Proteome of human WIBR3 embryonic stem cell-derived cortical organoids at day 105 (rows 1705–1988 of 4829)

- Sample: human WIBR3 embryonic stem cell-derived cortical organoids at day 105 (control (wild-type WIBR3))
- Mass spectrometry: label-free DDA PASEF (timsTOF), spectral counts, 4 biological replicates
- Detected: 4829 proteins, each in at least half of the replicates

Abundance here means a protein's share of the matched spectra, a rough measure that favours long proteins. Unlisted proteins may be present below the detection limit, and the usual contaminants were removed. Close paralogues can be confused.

Rank	Gene	Amount (%)
1705	UCHL5	0.017
1706	SDHB	0.017
1707	AFG2A	0.017
1708	ATP9A	0.017
1709	ALDH1B1	0.017
1710	CHAMP1	0.017
1711	ADGRG1	0.017
1712	RELA	0.017
1713	CDK5	0.017
1714	PHYHIPL	0.017
1715	ECI2	0.017
1716	NUP62	0.017
1717	PDAP1	0.017
1718	ZC3H14	0.017
1719	PPP4R3A	0.017
1720	GIGYF2	0.017
1721	SV2A	0.017
1722	SLC25A10	0.017
1723	SMC2	0.017
1724	GTF2F1	0.017
1725	VTI1B	0.017
1726	RUFY1	0.017
1727	STRIP1	0.017
1728	MCM4	0.017
1729	LSM14B	0.017
1730	MICAL3	0.017
1731	ACAA1	0.017
1732	OPTN	0.017
1733	PHF6	0.017
1734	NANS	0.017
1735	PALD1	0.017
1736	GSDME	0.017
1737	ARHGEF12	0.017
1738	NDUFB10	0.017
1739	TCEA1	0.017
1740	ATG7	0.017
1741	HINT1	0.017
1742	RPL31	0.017
1743	WDR82	0.017
1744	PCNP	0.017
1745	CENPV	0.017
1746	RPL18	0.017
1747	CDKN2AIP	0.017
1748	ITGAV	0.017
1749	SRRM1	0.017
1750	ELP3	0.017
1751	BDH2	0.017
1752	VSNL1	0.017
1753	SH3BGRL3	0.017
1754	ACP1	0.017
1755	PCMT1	0.017
1756	FIBP	0.017
1757	ELOC	0.017
1758	KBTBD11	0.017
1759	UBE2M	0.017
1760	PIGK	0.017
1761	CADM1	0.017
1762	LRPAP1	0.017
1763	SDF2	0.017
1764	HSDL1	0.017
1765	LAMTOR1	0.017
1766	HNRNPF	0.017
1767	RPL14	0.017
1768	IQSEC1	0.017
1769	UBA3	0.017
1770	STK24	0.017
1771	RHEB	0.017
1772	MAVS	0.017
1773	ZC3H15	0.017
1774	SLTM	0.017
1775	SEC24A	0.017
1776	MCCC1	0.017
1777	EIF4H	0.017
1778	PSME2	0.017
1779	SRSF9	0.017
1780	RHOT1	0.017
1781	ZPR1	0.017
1782	CORO1A	0.017
1783	PPP1R9B	0.017
1784	ARMT1	0.017
1785	STRBP	0.016
1786	DIS3L2	0.016
1787	ABCE1	0.016
1788	RPL38	0.016
1789	NT5DC2	0.016
1790	MIF	0.016
1791	PRKAR1A	0.016
1792	PRKCB	0.016
1793	DNAJC10	0.016
1794	TMEM30A	0.016
1795	FSD1L	0.016
1796	ATP1B2	0.016
1797	NDUFV2	0.016
1798	SGTA	0.016
1799	MFF	0.016
1800	GLIPR2	0.016
1801	LIN7C	0.016
1802	PPA2	0.016
1803	DYNLRB1	0.016
1804	NR2F1	0.016
1805	MCTS1	0.016
1806	ANP32E	0.016
1807	CAMK2G	0.016
1808	PFDN2	0.016
1809	ATXN2	0.016
1810	MYDGF	0.016
1811	MVD	0.016
1812	NCAM2	0.016
1813	TSFM	0.016
1814	GFUS	0.016
1815	HMGN1	0.016
1816	TBK1	0.016
1817	GTF3C4	0.016
1818	ITGB1	0.016
1819	CZIB	0.016
1820	LCMT1	0.016
1821	GATAD2B	0.016
1822	DCTN4	0.016
1823	CARM1	0.016
1824	PAPOLA	0.016
1825	PPP2R5E	0.016
1826	SEC23B	0.016
1827	PSME3	0.016
1828	TCOF1	0.016
1829	CPSF1	0.016
1830	ACSF2	0.016
1831	CLIC6	0.016
1832	NCK1	0.016
1833	UBLCP1	0.016
1834	FAM120B	0.016
1835	FEN1	0.016
1836	SH3GL2	0.016
1837	RABL6	0.016
1838	MTHFR	0.016
1839	AIMP2	0.016
1840	MPI	0.016
1841	TIMM50	0.016
1842	CNPY4	0.016
1843	EIF6	0.016
1844	RUSF1	0.016
1845	SNX12	0.016
1846	ASRGL1	0.016
1847	AGFG1	0.016
1848	TAOK1	0.016
1849	TOLLIP	0.016
1850	ADSL	0.016
1851	HOOK3	0.016
1852	EEF1B2	0.016
1853	FOXK1	0.016
1854	COPS7A	0.016
1855	PAFAH1B2	0.016
1856	RPL35A	0.016
1857	NDRG3	0.016
1858	BSCL2	0.016
1859	TRAPPC3	0.016
1860	PSMB3	0.016
1861	RPL10	0.016
1862	DCAKD	0.016
1863	ACTR1B	0.016
1864	IDI1	0.016
1865	GPX4	0.016
1866	LRRC59	0.016
1867	FXR1	0.016
1868	NSDHL	0.016
1869	PDCD10	0.016
1870	TMED9	0.016
1871	PRCP	0.016
1872	NACA	0.016
1873	RPL24	0.016
1874	SLC1A3	0.016
1875	COPZ1	0.016
1876	PTK7	0.016
1877	STK4	0.016
1878	PTMA	0.016
1879	EFNB1	0.016
1880	FKBP10	0.016
1881	UBFD1	0.016
1882	CC2D1A	0.016
1883	EPB41L5	0.016
1884	ARHGAP5	0.016
1885	MYL6B	0.016
1886	GRPEL1	0.016
1887	STRN4	0.016
1888	GCA	0.016
1889	PCM1	0.016
1890	PML	0.016
1891	ABHD14B	0.016
1892	BCKDHA	0.016
1893	ANXA4	0.016
1894	COLGALT1	0.016
1895	HTRA1	0.016
1896	RNF40	0.016
1897	PSMB6	0.016
1898	CAMSAP2	0.016
1899	CAST	0.016
1900	PREPL	0.016
1901	PPP1R18	0.016
1902	ARFGEF1	0.016
1903	CYC1	0.016
1904	RPS25	0.016
1905	ABRAXAS2	0.016
1906	NUP35	0.016
1907	LEMD3	0.016
1908	ACYP1	0.016
1909	PPP3CB	0.016
1910	PMPCA	0.016
1911	EHD3	0.016
1912	RFX3	0.016
1913	VPS50	0.016
1914	GDAP1	0.016
1915	AHCTF1	0.016
1916	ARF6	0.016
1917	GRSF1	0.016
1918	HINT2	0.016
1919	TMEM14C	0.016
1920	STX12	0.016
1921	FNDC3A	0.016
1922	CLTA	0.016
1923	RPS7	0.016
1924	FABP7	0.016
1925	ARF4	0.016
1926	PKN1	0.016
1927	SNRNP40	0.016
1928	PIK3C3	0.016
1929	ARFGAP1	0.016
1930	GIPC1	0.016
1931	ABI1	0.016
1932	EMC8	0.016
1933	HMGN5	0.016
1934	MRPS27	0.016
1935	AP3B1	0.016
1936	STAM	0.016
1937	TRMT10C	0.016
1938	AIDA	0.016
1939	WFS1	0.016
1940	ATP6V1G2	0.016
1941	C1orf198	0.016
1942	SIAE	0.016
1943	MOB1B	0.016
1944	RELCH	0.016
1945	ATL3	0.016
1946	TUBG1	0.016
1947	TRIM3	0.015
1948	ASNS	0.015
1949	PPFIA3	0.015
1950	SMAP	0.015
1951	PTGES2	0.015
1952	NDRG2	0.015
1953	DCTN3	0.015
1954	ACP2	0.015
1955	RALGAPB	0.015
1956	CLPP	0.015
1957	WDR91	0.015
1958	ACSS2	0.015
1959	FAM162A	0.015
1960	QRICH1	0.015
1961	SVIL	0.015
1962	POLR1C	0.015
1963	LARP7	0.015
1964	NELFA	0.015
1965	SPARC	0.015
1966	LSM14A	0.015
1967	MFN2	0.015
1968	EPN1	0.015
1969	SCAMP3	0.015
1970	MBLAC2	0.015
1971	RPL11	0.015
1972	SRC	0.015
1973	RAB18	0.015
1974	PSMB7	0.015
1975	WDR18	0.015
1976	PRKACB	0.015
1977	BBOX1	0.015
1978	STAU2	0.015
1979	GHITM	0.015
1980	NUP43	0.015
1981	PSMB2	0.015
1982	BABAM1	0.015
1983	TAP1	0.015
1984	AGAP1	0.015
1985	GMPPB	0.015
1986	DIP2C	0.015
1987	MPP2	0.015
1988	PICALM	0.015